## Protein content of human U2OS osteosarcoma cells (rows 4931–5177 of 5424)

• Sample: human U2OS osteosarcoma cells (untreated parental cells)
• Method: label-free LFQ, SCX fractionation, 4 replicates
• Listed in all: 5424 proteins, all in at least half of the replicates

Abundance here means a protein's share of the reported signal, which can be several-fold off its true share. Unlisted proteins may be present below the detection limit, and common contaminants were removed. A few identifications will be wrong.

{"rank": 4931, "symbol": "IFRD2", "abundance (ppm)": 2.9, "found_in": "4/4"}
{"rank": 4932, "symbol": "PALD1", "abundance (ppm)": 2.9, "found_in": "3/4"}
{"rank": 4933, "symbol": "DLG5", "abundance (ppm)": 2.9, "found_in": "4/4"}
{"rank": 4934, "symbol": "INTS6", "abundance (ppm)": 2.9, "found_in": "4/4"}
{"rank": 4935, "symbol": "TIMM22", "abundance (ppm)": 2.9, "found_in": "3/4"}
{"rank": 4936, "symbol": "S100A4", "abundance (ppm)": 2.9, "found_in": "4/4"}
{"rank": 4937, "symbol": "SETD7", "abundance (ppm)": 2.9, "found_in": "3/4"}
{"rank": 4938, "symbol": "ANKRD13A", "abundance (ppm)": 2.9, "found_in": "4/4"}
{"rank": 4939, "symbol": "UGT8", "abundance (ppm)": 2.9, "found_in": "4/4"}
{"rank": 4940, "symbol": "NCOA7", "abundance (ppm)": 2.9, "found_in": "3/4"}
{"rank": 4941, "symbol": "TFB1M", "abundance (ppm)": 2.9, "found_in": "3/4"}
{"rank": 4942, "symbol": "RBM15B", "abundance (ppm)": 2.9, "found_in": "2/4"}
{"rank": 4943, "symbol": "WDR13", "abundance (ppm)": 2.9, "found_in": "4/4"}
{"rank": 4944, "symbol": "ACSS2", "abundance (ppm)": 2.9, "found_in": "3/4"}
{"rank": 4945, "symbol": "TRAPPC6B", "abundance (ppm)": 2.9, "found_in": "3/4"}
{"rank": 4946, "symbol": "SMYD3", "abundance (ppm)": 2.9, "found_in": "3/4"}
{"rank": 4947, "symbol": "RETSAT", "abundance (ppm)": 2.8, "found_in": "3/4"}
{"rank": 4948, "symbol": "MRPL10", "abundance (ppm)": 2.8, "found_in": "4/4"}
{"rank": 4949, "symbol": "TGS1", "abundance (ppm)": 2.8, "found_in": "3/4"}
{"rank": 4950, "symbol": "CTNNAL1", "abundance (ppm)": 2.8, "found_in": "4/4"}
{"rank": 4951, "symbol": "ZFYVE26", "abundance (ppm)": 2.8, "found_in": "2/4"}
{"rank": 4952, "symbol": "RAF1", "abundance (ppm)": 2.8, "found_in": "4/4"}
{"rank": 4953, "symbol": "STX17", "abundance (ppm)": 2.8, "found_in": "3/4"}
{"rank": 4954, "symbol": "DERPC", "abundance (ppm)": 2.8, "found_in": "4/4"}
{"rank": 4955, "symbol": "PIK3C3", "abundance (ppm)": 2.8, "found_in": "4/4"}
{"rank": 4956, "symbol": "EXOSC5", "abundance (ppm)": 2.8, "found_in": "2/4"}
{"rank": 4957, "symbol": "IRAK1", "abundance (ppm)": 2.8, "found_in": "4/4"}
{"rank": 4958, "symbol": "KBTBD4", "abundance (ppm)": 2.8, "found_in": "3/4"}
{"rank": 4959, "symbol": "COG8", "abundance (ppm)": 2.8, "found_in": "4/4"}
{"rank": 4960, "symbol": "FAM98C", "abundance (ppm)": 2.8, "found_in": "3/4"}
{"rank": 4961, "symbol": "TENM3", "abundance (ppm)": 2.8, "found_in": "3/4"}
{"rank": 4962, "symbol": "IP6K1", "abundance (ppm)": 2.8, "found_in": "4/4"}
{"rank": 4963, "symbol": "VMA12", "abundance (ppm)": 2.8, "found_in": "2/4"}
{"rank": 4964, "symbol": "DOCK6", "abundance (ppm)": 2.8, "found_in": "4/4"}
{"rank": 4965, "symbol": "NEIL2", "abundance (ppm)": 2.8, "found_in": "3/4"}
{"rank": 4966, "symbol": "GCC1", "abundance (ppm)": 2.8, "found_in": "3/4"}
{"rank": 4967, "symbol": "DNAJA4", "abundance (ppm)": 2.8, "found_in": "3/4"}
{"rank": 4968, "symbol": "RAB30", "abundance (ppm)": 2.8, "found_in": "4/4"}
{"rank": 4969, "symbol": "ACBD6", "abundance (ppm)": 2.8, "found_in": "4/4"}
{"rank": 4970, "symbol": "RHOB", "abundance (ppm)": 2.8, "found_in": "2/4"}
{"rank": 4971, "symbol": "FRA10AC1", "abundance (ppm)": 2.8, "found_in": "4/4"}
{"rank": 4972, "symbol": "BORCS7", "abundance (ppm)": 2.8, "found_in": "3/4"}
{"rank": 4973, "symbol": "GFM2", "abundance (ppm)": 2.8, "found_in": "3/4"}
{"rank": 4974, "symbol": "UNG", "abundance (ppm)": 2.8, "found_in": "3/4"}
{"rank": 4975, "symbol": "TRMT10A", "abundance (ppm)": 2.8, "found_in": "3/4"}
{"rank": 4976, "symbol": "STXBP6", "abundance (ppm)": 2.8, "found_in": "4/4"}
{"rank": 4977, "symbol": "CIAO3", "abundance (ppm)": 2.7, "found_in": "4/4"}
{"rank": 4978, "symbol": "AP1G2", "abundance (ppm)": 2.7, "found_in": "4/4"}
{"rank": 4979, "symbol": "ARSA", "abundance (ppm)": 2.7, "found_in": "4/4"}
{"rank": 4980, "symbol": "XRCC3", "abundance (ppm)": 2.7, "found_in": "4/4"}
{"rank": 4981, "symbol": "AJUBA", "abundance (ppm)": 2.7, "found_in": "4/4"}
{"rank": 4982, "symbol": "SP3", "abundance (ppm)": 2.7, "found_in": "2/4"}
{"rank": 4983, "symbol": "TMEM9", "abundance (ppm)": 2.7, "found_in": "3/4"}
{"rank": 4984, "symbol": "NSMAF", "abundance (ppm)": 2.7, "found_in": "4/4"}
{"rank": 4985, "symbol": "RABL2B/RABL2A", "abundance (ppm)": 2.7, "found_in": "2/4"}
{"rank": 4986, "symbol": "SLC9A6", "abundance (ppm)": 2.7, "found_in": "3/4"}
{"rank": 4987, "symbol": "PARP12", "abundance (ppm)": 2.7, "found_in": "4/4"}
{"rank": 4988, "symbol": "NADK2", "abundance (ppm)": 2.7, "found_in": "3/4"}
{"rank": 4989, "symbol": "VPS36", "abundance (ppm)": 2.7, "found_in": "4/4"}
{"rank": 4990, "symbol": "IAH1", "abundance (ppm)": 2.7, "found_in": "3/4"}
{"rank": 4991, "symbol": "SLC35A2", "abundance (ppm)": 2.7, "found_in": "3/4"}
{"rank": 4992, "symbol": "KBTBD2", "abundance (ppm)": 2.7, "found_in": "4/4"}
{"rank": 4993, "symbol": "TBC1D22B", "abundance (ppm)": 2.7, "found_in": "2/4"}
{"rank": 4994, "symbol": "PIK3R2", "abundance (ppm)": 2.7, "found_in": "3/4"}
{"rank": 4995, "symbol": "GLCE", "abundance (ppm)": 2.7, "found_in": "3/4"}
{"rank": 4996, "symbol": "SMYD2", "abundance (ppm)": 2.7, "found_in": "3/4"}
{"rank": 4997, "symbol": "RBIS", "abundance (ppm)": 2.7, "found_in": "3/4"}
{"rank": 4998, "symbol": "MEF2D", "abundance (ppm)": 2.7, "found_in": "4/4"}
{"rank": 4999, "symbol": "ZNF318", "abundance (ppm)": 2.7, "found_in": "3/4"}
{"rank": 5000, "symbol": "POMK", "abundance (ppm)": 2.7, "found_in": "4/4"}
{"rank": 5001, "symbol": "NAPRT", "abundance (ppm)": 2.6, "found_in": "2/4"}
{"rank": 5002, "symbol": "LPCAT4", "abundance (ppm)": 2.6, "found_in": "4/4"}
{"rank": 5003, "symbol": "ABCB11", "abundance (ppm)": 2.6, "found_in": "3/4"}
{"rank": 5004, "symbol": "ATP5F1EP2/ATP5F1E", "abundance (ppm)": 2.6, "found_in": "2/4"}
{"rank": 5005, "symbol": "PDK2", "abundance (ppm)": 2.6, "found_in": "4/4"}
{"rank": 5006, "symbol": "LGALS8", "abundance (ppm)": 2.6, "found_in": "4/4"}
{"rank": 5007, "symbol": "KAT5", "abundance (ppm)": 2.6, "found_in": "4/4"}
{"rank": 5008, "symbol": "PARP10", "abundance (ppm)": 2.6, "found_in": "4/4"}
{"rank": 5009, "symbol": "TMEM120A", "abundance (ppm)": 2.6, "found_in": "3/4"}
{"rank": 5010, "symbol": "MYO19", "abundance (ppm)": 2.6, "found_in": "4/4"}
{"rank": 5011, "symbol": "MEX3C/MEX3B", "abundance (ppm)": 2.6, "found_in": "3/4"}
{"rank": 5012, "symbol": "ARL6IP6", "abundance (ppm)": 2.6, "found_in": "3/4"}
{"rank": 5013, "symbol": "ARB2A", "abundance (ppm)": 2.6, "found_in": "3/4"}
{"rank": 5014, "symbol": "UBTD1", "abundance (ppm)": 2.6, "found_in": "4/4"}
{"rank": 5015, "symbol": "CUTC", "abundance (ppm)": 2.6, "found_in": "4/4"}
{"rank": 5016, "symbol": "HENMT1", "abundance (ppm)": 2.6, "found_in": "3/4"}
{"rank": 5017, "symbol": "ADGRL2", "abundance (ppm)": 2.6, "found_in": "3/4"}
{"rank": 5018, "symbol": "CAMK1D", "abundance (ppm)": 2.6, "found_in": "4/4"}
{"rank": 5019, "symbol": "TPRKB", "abundance (ppm)": 2.5, "found_in": "3/4"}
{"rank": 5020, "symbol": "ARHGEF11", "abundance (ppm)": 2.5, "found_in": "4/4"}
{"rank": 5021, "symbol": "FLCN", "abundance (ppm)": 2.5, "found_in": "4/4"}
{"rank": 5022, "symbol": "LDB1/LDB2", "abundance (ppm)": 2.5, "found_in": "2/4"}
{"rank": 5023, "symbol": "NQO2", "abundance (ppm)": 2.5, "found_in": "3/4"}
{"rank": 5024, "symbol": "FAM234A", "abundance (ppm)": 2.5, "found_in": "3/4"}
{"rank": 5025, "symbol": "LPGAT1", "abundance (ppm)": 2.5, "found_in": "3/4"}
{"rank": 5026, "symbol": "FAM111A", "abundance (ppm)": 2.5, "found_in": "4/4"}
{"rank": 5027, "symbol": "IGF1R", "abundance (ppm)": 2.5, "found_in": "4/4"}
{"rank": 5028, "symbol": "TRIOBP", "abundance (ppm)": 2.5, "found_in": "4/4"}
{"rank": 5029, "symbol": "ANXA8L1/ANXA8", "abundance (ppm)": 2.5, "found_in": "3/4"}
{"rank": 5030, "symbol": "RIOK3", "abundance (ppm)": 2.5, "found_in": "3/4"}
{"rank": 5031, "symbol": "EVI5", "abundance (ppm)": 2.5, "found_in": "2/4"}
{"rank": 5032, "symbol": "PHC1", "abundance (ppm)": 2.5, "found_in": "3/4"}
{"rank": 5033, "symbol": "COPZ2", "abundance (ppm)": 2.5, "found_in": "4/4"}
{"rank": 5034, "symbol": "ZNF592", "abundance (ppm)": 2.5, "found_in": "3/4"}
{"rank": 5035, "symbol": "RNF121", "abundance (ppm)": 2.5, "found_in": "4/4"}
{"rank": 5036, "symbol": "SLC44A1", "abundance (ppm)": 2.5, "found_in": "2/4"}
{"rank": 5037, "symbol": "PAXX", "abundance (ppm)": 2.5, "found_in": "3/4"}
{"rank": 5038, "symbol": "HDDC3", "abundance (ppm)": 2.5, "found_in": "2/4"}
{"rank": 5039, "symbol": "KLHL18", "abundance (ppm)": 2.5, "found_in": "3/4"}
{"rank": 5040, "symbol": "PPIP5K2", "abundance (ppm)": 2.5, "found_in": "3/4"}
{"rank": 5041, "symbol": "TGFB1I1", "abundance (ppm)": 2.4, "found_in": "3/4"}
{"rank": 5042, "symbol": "NRF1", "abundance (ppm)": 2.4, "found_in": "4/4"}
{"rank": 5043, "symbol": "TSR3", "abundance (ppm)": 2.4, "found_in": "3/4"}
{"rank": 5044, "symbol": "METTL17", "abundance (ppm)": 2.4, "found_in": "4/4"}
{"rank": 5045, "symbol": "KLHL42", "abundance (ppm)": 2.4, "found_in": "3/4"}
{"rank": 5046, "symbol": "DOCK9", "abundance (ppm)": 2.4, "found_in": "2/4"}
{"rank": 5047, "symbol": "VTI1A", "abundance (ppm)": 2.4, "found_in": "4/4"}
{"rank": 5048, "symbol": "LRRC1", "abundance (ppm)": 2.4, "found_in": "4/4"}
{"rank": 5049, "symbol": "QPCTL", "abundance (ppm)": 2.4, "found_in": "4/4"}
{"rank": 5050, "symbol": "FOCAD", "abundance (ppm)": 2.4, "found_in": "4/4"}
{"rank": 5051, "symbol": "TUSC3", "abundance (ppm)": 2.4, "found_in": "3/4"}
{"rank": 5052, "symbol": "CAV2", "abundance (ppm)": 2.4, "found_in": "3/4"}
{"rank": 5053, "symbol": "USP46/USP12", "abundance (ppm)": 2.4, "found_in": "3/4"}
{"rank": 5054, "symbol": "IFT122", "abundance (ppm)": 2.4, "found_in": "4/4"}
{"rank": 5055, "symbol": "FUCA2", "abundance (ppm)": 2.4, "found_in": "4/4"}
{"rank": 5056, "symbol": "ARL6", "abundance (ppm)": 2.4, "found_in": "4/4"}
{"rank": 5057, "symbol": "SLC16A3", "abundance (ppm)": 2.4, "found_in": "2/4"}
{"rank": 5058, "symbol": "EXOG", "abundance (ppm)": 2.4, "found_in": "4/4"}
{"rank": 5059, "symbol": "AMIGO2", "abundance (ppm)": 2.4, "found_in": "2/4"}
{"rank": 5060, "symbol": "CD40", "abundance (ppm)": 2.4, "found_in": "2/4"}
{"rank": 5061, "symbol": "L1RE1", "abundance (ppm)": 2.4, "found_in": "3/4"}
{"rank": 5062, "symbol": "UBE2J1", "abundance (ppm)": 2.3, "found_in": "3/4"}
{"rank": 5063, "symbol": "SEC22A", "abundance (ppm)": 2.3, "found_in": "4/4"}
{"rank": 5064, "symbol": "HSPG2", "abundance (ppm)": 2.3, "found_in": "3/4"}
{"rank": 5065, "symbol": "DHRS11", "abundance (ppm)": 2.3, "found_in": "4/4"}
{"rank": 5066, "symbol": "SELENOO", "abundance (ppm)": 2.3, "found_in": "3/4"}
{"rank": 5067, "symbol": "ZFP91", "abundance (ppm)": 2.3, "found_in": "2/4"}
{"rank": 5068, "symbol": "TAF12", "abundance (ppm)": 2.3, "found_in": "3/4"}
{"rank": 5069, "symbol": "ANAPC2", "abundance (ppm)": 2.3, "found_in": "3/4"}
{"rank": 5070, "symbol": "PDZD11", "abundance (ppm)": 2.3, "found_in": "2/4"}
{"rank": 5071, "symbol": "PARL", "abundance (ppm)": 2.3, "found_in": "2/4"}
{"rank": 5072, "symbol": "ETV6", "abundance (ppm)": 2.3, "found_in": "3/4"}
{"rank": 5073, "symbol": "LOXL2", "abundance (ppm)": 2.3, "found_in": "3/4"}
{"rank": 5074, "symbol": "LCP1", "abundance (ppm)": 2.3, "found_in": "3/4"}
{"rank": 5075, "symbol": "FBXO28", "abundance (ppm)": 2.3, "found_in": "4/4"}
{"rank": 5076, "symbol": "TMEM223", "abundance (ppm)": 2.3, "found_in": "4/4"}
{"rank": 5077, "symbol": "ATG5", "abundance (ppm)": 2.3, "found_in": "2/4"}
{"rank": 5078, "symbol": "SPRYD7", "abundance (ppm)": 2.3, "found_in": "4/4"}
{"rank": 5079, "symbol": "ZBTB1", "abundance (ppm)": 2.3, "found_in": "3/4"}
{"rank": 5080, "symbol": "APPL2", "abundance (ppm)": 2.2, "found_in": "4/4"}
{"rank": 5081, "symbol": "WDR54", "abundance (ppm)": 2.2, "found_in": "4/4"}
{"rank": 5082, "symbol": "IFT56", "abundance (ppm)": 2.2, "found_in": "3/4"}
{"rank": 5083, "symbol": "CRTC3", "abundance (ppm)": 2.2, "found_in": "2/4"}
{"rank": 5084, "symbol": "BARD1", "abundance (ppm)": 2.2, "found_in": "3/4"}
{"rank": 5085, "symbol": "PTPN14", "abundance (ppm)": 2.2, "found_in": "2/4"}
{"rank": 5086, "symbol": "TAOK1", "abundance (ppm)": 2.2, "found_in": "2/4"}
{"rank": 5087, "symbol": "TEFM", "abundance (ppm)": 2.2, "found_in": "3/4"}
{"rank": 5088, "symbol": "SLC25A4", "abundance (ppm)": 2.2, "found_in": "2/4"}
{"rank": 5089, "symbol": "PFKFB4", "abundance (ppm)": 2.2, "found_in": "3/4"}
{"rank": 5090, "symbol": "L3MBTL2", "abundance (ppm)": 2.2, "found_in": "4/4"}
{"rank": 5091, "symbol": "RARS2", "abundance (ppm)": 2.2, "found_in": "2/4"}
{"rank": 5092, "symbol": "CXorf38", "abundance (ppm)": 2.2, "found_in": "3/4"}
{"rank": 5093, "symbol": "AP4E1", "abundance (ppm)": 2.2, "found_in": "3/4"}
{"rank": 5094, "symbol": "QRSL1", "abundance (ppm)": 2.2, "found_in": "4/4"}
{"rank": 5095, "symbol": "CEP350", "abundance (ppm)": 2.2, "found_in": "4/4"}
{"rank": 5096, "symbol": "PTPRJ", "abundance (ppm)": 2.2, "found_in": "3/4"}
{"rank": 5097, "symbol": "AP5Z1", "abundance (ppm)": 2.2, "found_in": "4/4"}
{"rank": 5098, "symbol": "BAG1", "abundance (ppm)": 2.2, "found_in": "2/4"}
{"rank": 5099, "symbol": "DCAF16", "abundance (ppm)": 2.2, "found_in": "4/4"}
{"rank": 5100, "symbol": "ESS2", "abundance (ppm)": 2.2, "found_in": "3/4"}
{"rank": 5101, "symbol": "CAPN5", "abundance (ppm)": 2.2, "found_in": "2/4"}
{"rank": 5102, "symbol": "ISCA1", "abundance (ppm)": 2.2, "found_in": "2/4"}
{"rank": 5103, "symbol": "TRAPPC12", "abundance (ppm)": 2.2, "found_in": "3/4"}
{"rank": 5104, "symbol": "SDSL", "abundance (ppm)": 2.2, "found_in": "3/4"}
{"rank": 5105, "symbol": "PNMA1", "abundance (ppm)": 2.2, "found_in": "4/4"}
{"rank": 5106, "symbol": "PTS", "abundance (ppm)": 2.2, "found_in": "2/4"}
{"rank": 5107, "symbol": "UFSP2", "abundance (ppm)": 2.2, "found_in": "3/4"}
{"rank": 5108, "symbol": "INTS8", "abundance (ppm)": 2.2, "found_in": "4/4"}
{"rank": 5109, "symbol": "TSPAN6", "abundance (ppm)": 2.2, "found_in": "2/4"}
{"rank": 5110, "symbol": "PHRF1", "abundance (ppm)": 2.2, "found_in": "3/4"}
{"rank": 5111, "symbol": "ARHGEF17", "abundance (ppm)": 2.2, "found_in": "4/4"}
{"rank": 5112, "symbol": "ZNF143", "abundance (ppm)": 2.2, "found_in": "3/4"}
{"rank": 5113, "symbol": "KLHL11", "abundance (ppm)": 2.2, "found_in": "4/4"}
{"rank": 5114, "symbol": "INPP5B", "abundance (ppm)": 2.2, "found_in": "4/4"}
{"rank": 5115, "symbol": "TCEAL8", "abundance (ppm)": 2.1, "found_in": "3/4"}
{"rank": 5116, "symbol": "EFR3A", "abundance (ppm)": 2.1, "found_in": "3/4"}
{"rank": 5117, "symbol": "C11orf54", "abundance (ppm)": 2.1, "found_in": "3/4"}
{"rank": 5118, "symbol": "PLSCR3", "abundance (ppm)": 2.1, "found_in": "4/4"}
{"rank": 5119, "symbol": "RNF169", "abundance (ppm)": 2.1, "found_in": "4/4"}
{"rank": 5120, "symbol": "POLR3G", "abundance (ppm)": 2.1, "found_in": "2/4"}
{"rank": 5121, "symbol": "MTARC1", "abundance (ppm)": 2.1, "found_in": "3/4"}
{"rank": 5122, "symbol": "CRCP", "abundance (ppm)": 2.1, "found_in": "4/4"}
{"rank": 5123, "symbol": "CCN1", "abundance (ppm)": 2.1, "found_in": "3/4"}
{"rank": 5124, "symbol": "PLEKHF1", "abundance (ppm)": 2.1, "found_in": "3/4"}
{"rank": 5125, "symbol": "C19orf47", "abundance (ppm)": 2.1, "found_in": "4/4"}
{"rank": 5126, "symbol": "ZFPL1", "abundance (ppm)": 2.1, "found_in": "4/4"}
{"rank": 5127, "symbol": "NRBF2", "abundance (ppm)": 2.1, "found_in": "4/4"}
{"rank": 5128, "symbol": "EHD3", "abundance (ppm)": 2.1, "found_in": "4/4"}
{"rank": 5129, "symbol": "TRIM11", "abundance (ppm)": 2.1, "found_in": "4/4"}
{"rank": 5130, "symbol": "RRN3", "abundance (ppm)": 2.1, "found_in": "3/4"}
{"rank": 5131, "symbol": "TSSC4", "abundance (ppm)": 2.1, "found_in": "4/4"}
{"rank": 5132, "symbol": "SUPT7L", "abundance (ppm)": 2.1, "found_in": "4/4"}
{"rank": 5133, "symbol": "PRKAR2B", "abundance (ppm)": 2.1, "found_in": "3/4"}
{"rank": 5134, "symbol": "BTRC", "abundance (ppm)": 2.1, "found_in": "3/4"}
{"rank": 5135, "symbol": "TRAM2", "abundance (ppm)": 2.1, "found_in": "3/4"}
{"rank": 5136, "symbol": "IGSF8", "abundance (ppm)": 2.1, "found_in": "2/4"}
{"rank": 5137, "symbol": "NFIB", "abundance (ppm)": 2.1, "found_in": "3/4"}
{"rank": 5138, "symbol": "COPS9", "abundance (ppm)": 2.1, "found_in": "2/4"}
{"rank": 5139, "symbol": "RAD1", "abundance (ppm)": 2, "found_in": "4/4"}
{"rank": 5140, "symbol": "UBAP1", "abundance (ppm)": 2, "found_in": "3/4"}
{"rank": 5141, "symbol": "SEPHS2", "abundance (ppm)": 2, "found_in": "2/4"}
{"rank": 5142, "symbol": "DENND4C", "abundance (ppm)": 2, "found_in": "2/4"}
{"rank": 5143, "symbol": "CASP2", "abundance (ppm)": 2, "found_in": "3/4"}
{"rank": 5144, "symbol": "XIAP", "abundance (ppm)": 2, "found_in": "3/4"}
{"rank": 5145, "symbol": "DEPDC1B", "abundance (ppm)": 2, "found_in": "4/4"}
{"rank": 5146, "symbol": "RFXAP", "abundance (ppm)": 2, "found_in": "4/4"}
{"rank": 5147, "symbol": "TRIM3", "abundance (ppm)": 2, "found_in": "4/4"}
{"rank": 5148, "symbol": "TRIT1", "abundance (ppm)": 2, "found_in": "3/4"}
{"rank": 5149, "symbol": "IRS1", "abundance (ppm)": 1.9, "found_in": "3/4"}
{"rank": 5150, "symbol": "HMG20A", "abundance (ppm)": 1.9, "found_in": "4/4"}
{"rank": 5151, "symbol": "KCTD9", "abundance (ppm)": 1.9, "found_in": "2/4"}
{"rank": 5152, "symbol": "LRRC8C", "abundance (ppm)": 1.9, "found_in": "2/4"}
{"rank": 5153, "symbol": "MGRN1", "abundance (ppm)": 1.9, "found_in": "3/4"}
{"rank": 5154, "symbol": "FMNL3", "abundance (ppm)": 1.9, "found_in": "4/4"}
{"rank": 5155, "symbol": "FEZ2", "abundance (ppm)": 1.9, "found_in": "2/4"}
{"rank": 5156, "symbol": "PIK3CB/PIK3CD", "abundance (ppm)": 1.9, "found_in": "3/4"}
{"rank": 5157, "symbol": "CWF19L2", "abundance (ppm)": 1.9, "found_in": "2/4"}
{"rank": 5158, "symbol": "CDK8/CDK19", "abundance (ppm)": 1.9, "found_in": "4/4"}
{"rank": 5159, "symbol": "JADE3", "abundance (ppm)": 1.9, "found_in": "4/4"}
{"rank": 5160, "symbol": "ZNF579", "abundance (ppm)": 1.9, "found_in": "3/4"}
{"rank": 5161, "symbol": "VPS54", "abundance (ppm)": 1.9, "found_in": "3/4"}
{"rank": 5162, "symbol": "KIAA1217", "abundance (ppm)": 1.9, "found_in": "3/4"}
{"rank": 5163, "symbol": "CRTC1", "abundance (ppm)": 1.8, "found_in": "4/4"}
{"rank": 5164, "symbol": "TADA3", "abundance (ppm)": 1.8, "found_in": "2/4"}
{"rank": 5165, "symbol": "LRP6", "abundance (ppm)": 1.8, "found_in": "3/4"}
{"rank": 5166, "symbol": "KAT2A", "abundance (ppm)": 1.8, "found_in": "3/4"}
{"rank": 5167, "symbol": "ZNF830", "abundance (ppm)": 1.8, "found_in": "3/4"}
{"rank": 5168, "symbol": "PROSER2", "abundance (ppm)": 1.8, "found_in": "3/4"}
{"rank": 5169, "symbol": "TTF1", "abundance (ppm)": 1.8, "found_in": "2/4"}
{"rank": 5170, "symbol": "SCAP", "abundance (ppm)": 1.8, "found_in": "4/4"}
{"rank": 5171, "symbol": "RNF113A", "abundance (ppm)": 1.8, "found_in": "2/4"}
{"rank": 5172, "symbol": "HDAC3", "abundance (ppm)": 1.8, "found_in": "4/4"}
{"rank": 5173, "symbol": "TANC1", "abundance (ppm)": 1.8, "found_in": "4/4"}
{"rank": 5174, "symbol": "TWNK", "abundance (ppm)": 1.8, "found_in": "3/4"}
{"rank": 5175, "symbol": "IKBKB", "abundance (ppm)": 1.8, "found_in": "4/4"}
{"rank": 5176, "symbol": "PASK", "abundance (ppm)": 1.8, "found_in": "3/4"}
{"rank": 5177, "symbol": "KLHL7", "abundance (ppm)": 1.8, "found_in": "4/4"}